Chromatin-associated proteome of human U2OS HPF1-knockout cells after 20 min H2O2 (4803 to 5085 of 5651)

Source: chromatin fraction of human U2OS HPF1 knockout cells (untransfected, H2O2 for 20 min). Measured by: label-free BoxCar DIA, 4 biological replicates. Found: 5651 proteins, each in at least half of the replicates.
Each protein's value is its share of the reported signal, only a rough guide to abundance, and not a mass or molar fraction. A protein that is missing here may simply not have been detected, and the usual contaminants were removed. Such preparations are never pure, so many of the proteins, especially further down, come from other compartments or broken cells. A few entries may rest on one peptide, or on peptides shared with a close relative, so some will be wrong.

symbol	amount (ppm)	found_in	usual_location
SDC2	5.5	4/4	membrane
MED25	5.5	3/4	nucleus
RUFY1	5.5	4/4	early endosome membrane
STARD13	5.5	4/4	cytoplasm and membrane
AKAP5	5.5	4/4	postsynaptic recycling endosome membrane and cell projection
WRN	5.5	4/4	nucleus and nucleolus
POLR3E	5.4	3/4	nucleus
ELP3	5.4	4/4	cytoplasm and nucleus
ABCD1	5.4	4/4	peroxisome and mitochondrion
EXOC6B	5.4	4/4	
GAPVD1	5.4	2/4	membrane and endosome
EPS8L2	5.4	3/4	cytoplasm and cell projection
WDR20	5.4	4/4	cytoplasm and nucleus
STX17	5.4	3/4	endoplasmic reticulum and smooth endoplasmic reticulum membrane
GZF1	5.4	4/4	cytoplasm and nucleus
ADGRL2	5.4	4/4	postsynaptic cell membrane
MFF	5.4	4/4	mitochondrion and peroxisome
MIB1	5.4	4/4	cytoplasm and cytoskeleton
SQLE	5.4	4/4	microsome membrane and endoplasmic reticulum
DTL	5.4	4/4	nucleus and cytoplasm
CCDC6	5.4	4/4	cytoplasm and cytoskeleton
CLIP1	5.3	4/4	cytoplasm and cytoskeleton
CDK17	5.3	4/4	
SELENOS	5.3	3/4	endoplasmic reticulum and cytoplasm
TEX2	5.3	3/4	endoplasmic reticulum and nucleus
ANKRD35	5.3	3/4	
ZWINT	5.2	3/4	nucleus and chromosome
FNBP1	5.2	3/4	cytoplasm and cytoskeleton
PSMB7	5.2	3/4	cytoplasm and nucleus
ZMAT5	5.2	4/4	nucleus
PRR14	5.2	4/4	chromosome and nucleus
ABL1/ABL2	5.2	4/4	cytoplasm and cytoskeleton
UGDH	5.2	4/4	
CHTF18	5.2	4/4	nucleus
DOCK1	5.2	3/4	cytoplasm and membrane
CEP131	5.2	4/4	cytoplasm and cytoskeleton
MAFK	5.2	4/4	nucleus
WWC3	5.2	3/4	cytoplasm and cytosol
FLAD1	5.2	4/4	mitochondrion and cytoplasm
YKT6	5.2	3/4	cytoplasm and cytosol
ZBTB4	5.1	4/4	nucleus and chromosome
KLF3	5.1	3/4	nucleus
MFAP2	5.1	4/4	secreted and extracellular space
PRICKLE2	5.1	3/4	nucleus
ACSF2	5.1	4/4	mitochondrion
TBL1X/TBL1XR1	5.1	4/4	nucleus
TAF8	5.1	4/4	nucleus and cytoplasm
NECTIN3	5.1	3/4	cell membrane and postsynaptic cell membrane
BORCS6	5.1	4/4	lysosome
SIRT1	5.1	3/4	nucleus and pml body
C1orf21	5.1	4/4	
TIMMDC1	5.1	4/4	mitochondrion
PGBD3	5.1	4/4	nucleus
GSE1	5.1	3/4	
MAD2L1	5.1	2/4	nucleus and chromosome
GPC4	5.1	4/4	cell membrane and secreted
CEP192	5.1	4/4	cytoplasm and cytoskeleton
MBIP	5.1	4/4	nucleus and cytoplasm
COMMD5	5.1	4/4	cytoplasm and nucleus
BTRC	5.1	4/4	cytoplasm and nucleus
RAB2B	5	4/4	cell membrane and endoplasmic reticulum
SH3BGRL	5	4/4	cytoplasm and cytosol
TMEM259	5	3/4	endoplasmic reticulum
BAD	5	3/4	mitochondrion and cytoplasm
DCP1B	5	3/4	cytoplasm and nucleus
OTUD3	5	4/4	cytoplasm and nucleus
OBSL1	5	4/4	cytoplasm and cytoskeleton
TXNRD1	5	4/4	cytoplasm and nucleus
LRR1	5	4/4	nucleus
MLLT10	5	4/4	nucleus
KLF10	5	3/4	nucleus
TRIM38	5	4/4	cytoplasm
STBD1	5	3/4	preautophagosomal structure membrane and endoplasmic reticulum
TTC9C	5	4/4	
ADI1	5	4/4	cytoplasm and nucleus
TRAPPC2L	5	3/4	cytoplasm and perinuclear region
MAP4K5	5	4/4	cytoplasm
PYGL	5	4/4	cytoplasm and cytosol
GDAP2	5	4/4	
ING1	5	4/4	nucleus
THNSL1	4.9	3/4	
CDCA7L	4.9	4/4	cytoplasm and nucleus
ARAP1	4.9	3/4	cytoplasm and Golgi
ZCCHC7	4.9	4/4	nucleus and nucleolus
NOMO2	4.9	3/4	endoplasmic reticulum
DYRK1A	4.9	4/4	nucleus
ETFDH	4.9	4/4	mitochondrion
PALB2	4.9	4/4	nucleus
CERS6	4.9	2/4	endoplasmic reticulum
UNC13D	4.9	2/4	
EPSTI1	4.9	4/4	
SNTB1	4.8	4/4	cell membrane and sarcolemma
TADA2B	4.8	4/4	nucleus
LIPT1	4.8	4/4	mitochondrion
F13A1	4.8	4/4	cytoplasm and secreted
GGT7	4.8	4/4	membrane
KDM6A	4.8	4/4	nucleus
ADO	4.8	4/4	
GLA	4.8	3/4	lysosome
TMEM138	4.8	3/4	vacuole and cell projection
HUWE1	4.8	4/4	cytoplasm and nucleus
ITPRIP	4.8	4/4	cell membrane and nucleus
GAS2L3	4.8	4/4	cytoplasm and cytoskeleton
LDLRAP1	4.7	3/4	cytoplasm
NUDT8	4.7	4/4	mitochondrion
ISOC1	4.7	3/4	
PM20D2	4.7	4/4	
SHTN1	4.7	4/4	perikaryon and cell projection
RPL26L1	4.7	4/4	
CNOT11	4.7	4/4	cytoplasm and nucleus
PCYT1A	4.7	4/4	cytoplasm and cytosol
SAR1B	4.7	4/4	endoplasmic reticulum and Golgi
SLC25A52/SLC25A51	4.7	3/4	mitochondrion
CYB561D2	4.7	4/4	endoplasmic reticulum and cytoplasmic vesicle membrane
TCEA2	4.7	4/4	nucleus
PSRC1	4.7	4/4	cytoplasm and cytoskeleton
ZNF771	4.7	4/4	nucleus
CDIPT	4.7	2/4	endoplasmic reticulum and cell membrane
POLR3F	4.7	4/4	nucleus
TFEB/TFE3	4.7	3/4	nucleus and cytoplasm
TUBGCP3	4.7	4/4	cytoplasm and cytoskeleton
HELZ2	4.7	4/4	cytoplasm
PHPT1	4.6	4/4	cytoplasm
ARHGAP40	4.6	3/4	
RC3H2	4.6	3/4	cytoplasm and p-body
BOLA1	4.6	4/4	mitochondrion
DDX20	4.6	4/4	cytoplasm and nucleus
OTUB1	4.6	3/4	cytoplasm
DHRS7B	4.6	3/4	endoplasmic reticulum
MTHFS	4.6	4/4	cytoplasm
GDE1	4.6	2/4	cell membrane and cytoplasmic vesicle membrane
MATN2	4.6	4/4	secreted
NAA35	4.6	4/4	cytoplasm
ADA	4.6	2/4	cell membrane and cell junction
CLN5	4.6	4/4	lysosome and membrane
TTC7A	4.6	4/4	cytoplasm and cell membrane
REXO2	4.6	4/4	mitochondrion and cytoplasm
COMMD3	4.6	4/4	cytoplasm and nucleus
TEAD2	4.6	4/4	nucleus
GAA	4.6	3/4	lysosome
POLR3B	4.6	4/4	nucleus and cytoplasm
ZZZ3	4.5	4/4	nucleus
GATA4	4.5	4/4	nucleus
COA4	4.5	4/4	mitochondrion
DPF3	4.5	4/4	nucleus
SZRD1	4.5	4/4	
PGM1	4.5	4/4	cytoplasm
TTC6	4.5	4/4	
GPAT4	4.5	4/4	endoplasmic reticulum
ELMOD2	4.5	4/4	
TRUB1	4.5	3/4	nucleus and cytoplasm
AKAP12	4.5	4/4	cytoplasm and cell cortex
TMED3	4.5	3/4	endoplasmic reticulum and Golgi
PLEKHF2	4.5	4/4	early endosome membrane and endoplasmic reticulum
LRFN3	4.5	2/4	cell membrane and cell projection
ZSWIM9	4.5	4/4	
NAA30	4.5	4/4	cytoplasm and nucleus
DSCC1	4.4	4/4	nucleus
GBF1	4.4	3/4	Golgi and endoplasmic reticulum
PUS7	4.4	3/4	nucleus
SLMAP	4.4	3/4	cell membrane and sarcolemma
EPM2AIP1	4.4	4/4	endoplasmic reticulum
ARL15	4.4	3/4	
PTPN14	4.4	4/4	cytoplasm and cytoskeleton
PDSS1	4.4	4/4	mitochondrion
SNX11	4.4	4/4	cell membrane and endosome
ZMAT3	4.4	4/4	nucleus and nucleolus
BCL11B	4.4	4/4	nucleus
PRKD2	4.4	4/4	cytoplasm and cell membrane
AGPAT5	4.4	3/4	endoplasmic reticulum and nucleus
SLC5A3	4.4	3/4	apical cell membrane and basolateral cell membrane
ENG	4.4	4/4	cell membrane
TBC1D5	4.4	4/4	endosome membrane and cytoplasmic vesicle
FLYWCH2	4.4	4/4	
RAB12	4.4	4/4	recycling endosome membrane and lysosome
TMEM245	4.4	4/4	membrane
ELP1	4.4	4/4	cytoplasm and nucleus
POLA1	4.3	4/4	nucleus and cytoplasm
PMVK	4.3	4/4	cytoplasm and cytosol
SMG5	4.3	4/4	cytoplasm and nucleus
CEP120	4.3	4/4	cytoplasm and cytoskeleton
PPP1R16A	4.3	2/4	cell membrane
SPAG1	4.3	4/4	cytoplasm and dynein axonemal particle
COPS7A	4.3	4/4	cytoplasm and nucleus
ATOX1	4.3	4/4	
RNF121	4.3	4/4	endoplasmic reticulum
FRMD4A	4.3	3/4	cytoplasm and cytoskeleton
LZIC	4.3	4/4	
BDP1	4.3	3/4	nucleus
MUS81	4.3	3/4	nucleus and nucleolus
POLR3C	4.3	4/4	nucleus
NUDCD2	4.2	4/4	chromosome and centromere
ATP11B	4.2	4/4	recycling endosome membrane and early endosome
CD99L2	4.2	4/4	cell membrane and cell junction
GNL3L	4.2	4/4	nucleus and nucleolus
ADCK2	4.2	2/4	mitochondrion and membrane
APBB2	4.2	4/4	endoplasmic reticulum and Golgi
PREPL	4.2	3/4	cytoplasm and cytosol
PRAG1	4.2	3/4	cytoplasm and cell junction
MSMO1	4.2	4/4	endoplasmic reticulum
PHF21A	4.2	3/4	nucleus
SUOX	4.2	2/4	mitochondrion
TXNDC17	4.2	3/4	cytoplasm
RNF181	4.2	4/4	
RETREG3	4.2	3/4	endoplasmic reticulum
KHDC4	4.1	4/4	nucleus and cytoplasm
QRSL1	4.1	3/4	mitochondrion
INPPL1	4.1	4/4	cytoplasm and cytosol
ST6GALNAC1	4.1	4/4	Golgi
CSRP2BP	4.1	3/4	
SNX5	4.1	4/4	endosome and early endosome
SMN1	4.1	3/4	nucleus and gem
RTN1	4.1	3/4	endoplasmic reticulum and Golgi
STAMBPL1	4.1	4/4	
UMPS	4.1	4/4	
SCPEP1	4.1	3/4	secreted
PIP4K2B	4.1	4/4	endoplasmic reticulum and cell membrane
FURIN	4.1	3/4	Golgi and cell membrane
PBK	4.1	4/4	
ANKRD50	4.1	4/4	endosome
AJUBA	4.1	4/4	cytoplasm and cytoskeleton
ZNF518A	4.1	4/4	nucleus
PRMT5	4.1	3/4	cytoplasm and nucleus
PYGB	4.1	4/4	
HSPA12A	4.1	4/4	cytoplasm and nucleus
RUSF1	4.1	3/4	membrane
RANBP10	4.1	4/4	cytoplasm and cytosol
CIB1	4.1	3/4	membrane and cell membrane
TRDN	4.1	2/4	cell membrane and sarcoplasmic reticulum membrane
TAF1D	4.1	3/4	nucleus
SIL1	4	4/4	endoplasmic reticulum
DXO	4	4/4	nucleus
CSNK1G3	4	4/4	cytoplasm
PSME2	4	4/4	
FAM3A	4	2/4	secreted
ZFYVE19	4	4/4	cytoplasm and cytoskeleton
MYZAP/POLR2M	4	3/4	cytoplasm and cytoskeleton
PCDHB8	4	3/4	cell membrane
GJA1	4	3/4	cell membrane and cell junction
ZNF30	4	4/4	nucleus
RINT1	4	4/4	cytoplasm and endoplasmic reticulum
RIC8A	4	4/4	cytoplasm and cell cortex
CRACD	4	4/4	cytoplasm and cytosol
QPRT	4	4/4	
DCTN3	4	3/4	cytoplasm and cytoskeleton
FANCD2	3.9	4/4	nucleus
TXNDC15	3.9	3/4	cell projection and cilium membrane
WLS	3.9	4/4	Golgi and cytoplasmic vesicle membrane
SYNJ1	3.9	4/4	cytoplasm and perinuclear region
TADA3	3.9	4/4	nucleus
SLC1A3	3.9	4/4	cell membrane
ZBTB2	3.9	3/4	nucleus
SAMD11	3.9	3/4	nucleus
TAOK2	3.9	3/4	cytoplasmic vesicle membrane and cytoplasm
GINS1	3.9	4/4	nucleus and chromosome
UBE3A	3.9	4/4	cytoplasm and nucleus
GDAP1	3.9	4/4	mitochondrion and cytoplasm
CASKIN2/LSM7	3.9	4/4	cytoplasm
ARHGAP17	3.9	4/4	membrane and cytoplasm
ZDHHC4	3.9	3/4	endoplasmic reticulum and Golgi
PMS2	3.9	3/4	nucleus
VTA1	3.9	2/4	cytoplasm and endosome membrane
COQ10A/COQ10B	3.9	4/4	mitochondrion
RERE	3.9	4/4	nucleus
SLC37A4	3.8	3/4	endoplasmic reticulum
NAA38	3.8	4/4	cytoplasm and nucleus
ASNS	3.8	4/4	
GMPPA	3.8	4/4	cytoplasm
CIAPIN1	3.8	4/4	cytoplasm and nucleus
PWWP3A	3.8	4/4	nucleus
UBTD1	3.8	2/4	
ZNF793	3.8	4/4	nucleus
ZNF891/ZNF543/ZNF441/…	3.8	4/4	nucleus
ZNF143	3.8	4/4	nucleus
CLDN12	3.8	3/4	cell junction and tight junction
IQSEC1	3.8	3/4	cytoplasm and nucleus
NDRG1	3.8	4/4	cytoplasm and cytosol
BAG4	3.8	4/4	cytoplasm
ID1	3.8	4/4	cytoplasm and nucleus
TAPT1	3.8	4/4	cytoplasm and cytoskeleton
ABCB10	3.8	4/4	mitochondrion
RNF166	3.8	3/4	cytoplasm
NDUFAF8	3.7	4/4	mitochondrion